**GPI17 GPI transamidase component GPI17, Saccharomyces cerevisiae**

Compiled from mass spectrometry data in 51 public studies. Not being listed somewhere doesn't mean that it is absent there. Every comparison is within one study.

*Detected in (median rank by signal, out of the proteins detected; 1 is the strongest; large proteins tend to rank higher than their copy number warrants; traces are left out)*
* colonies	#1200 of 2500 (1 study)
* cultured cells	#1700 of 3600 (41 studies, middle half 1400 to 2000)
* meiotic cells	#1500 of 2600 (1 study)

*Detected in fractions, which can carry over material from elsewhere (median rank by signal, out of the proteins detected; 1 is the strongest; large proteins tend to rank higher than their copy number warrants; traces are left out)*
* cultured cells, vacuolar membrane	#240 of 2600 (1 study)
* cultured cells, ER membranes, Rtn1 immunoisolation	#320 of 1600 (1 study)
* cultured cells, 6,000 g pellet	#700 of 4000 (1 study)
* cultured cells, nucleus	#710 of 3300 (1 study)
* cultured cells, 1,000 g pellet	#960 of 3900 (1 study)
* cultured cells, 3,000 g pellet	#960 of 3900 (1 study)
* cultured cells, 12,000 g pellet	#990 of 3600 (1 study)

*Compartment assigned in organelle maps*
* endoplasmic reticulum	yeast cells

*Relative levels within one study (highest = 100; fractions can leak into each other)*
* fractions of cultured cells: ER membranes, Rtn1 immunoisolation 100, carbonate-washed membranes 17, crude membranes 7, whole 2
* fractions of cultured cells: 6,000 g pellet 100, 3,000 g pellet 76, 1,000 g pellet 70, 12,000 g pellet 46, down to 24,000 g pellet 9

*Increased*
* wild-type Saccharomyces cerevisiae cells grown in SCD medium | tunicamycin (4 h) vs untreated | 2-fold (n=4)
* wild-type Saccharomyces cerevisiae cells grown in SCD medium | tunicamycin (4 h) vs untreated, in rpn4 deletion cells | 1.6-fold (n=4)
* Saccharomyces cerevisiae chemostat cultures at dilution rate 0.2 per hour | nitrogen limitation (C/N 50) vs carbon limitation | 1.4-fold (n=2)
* whole-cell homogenate of Saccharomyces cerevisiae (strain SSY122) cells grown in SCD medium | 8 mM DTT (2 h) vs untreated | 1.6-fold (n=3)
* whole-cell homogenate of Saccharomyces cerevisiae (strain SSY122) cells grown in SCD medium | 2 ug/ml tunicamycin (3 h) vs untreated | 1.6-fold (n=3)

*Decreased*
* chromatin fraction of alpha-factor G1-arrested Saccharomyces cerevisiae cells | Zeocin vs untreated, in wild-type cells | 1.3-fold (n=3)

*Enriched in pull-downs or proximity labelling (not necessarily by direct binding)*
* cobalt-affinity pull-downs from UV-irradiated Saccharomyces cerevisiae W303 cells | His-Hsc82 pull-down vs untagged strain pull-down | quantified only in His-Hsc82 WT (n=3)
* anti-GFP pull-downs from Saccharomyces cerevisiae rho0 cells lacking mitochondrial DNA grown in galactose medium | Hsp78-GFP pull-down vs control pull-down, both in rho0 cells | quantified only in rho0 Hsp78-GFP (n=4)
* anti-ALFA pull-downs from Saccharomyces cerevisiae cells | ALFA-tagged Lcb1 pull-down vs untagged control pull-down | 7.4-fold (n=3)
* anti-ALFA pull-downs from Saccharomyces cerevisiae cells | ALFA-tagged Lcb1 lacking transmembrane helix 1 pull-down vs untagged control pull-down | 2.1-fold (n=3)

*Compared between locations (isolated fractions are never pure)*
* Saccharomyces cerevisiae cells expressing Elo3 bait grown in SCD complete medium | Elo3-isolated ER membranes vs whole cell lysate | 54-fold higher (n=3)
* Saccharomyces cerevisiae cells expressing Rtn1 bait grown in SCD complete medium | Rtn1-isolated ER membranes vs whole cell lysate | 37-fold higher (n=3)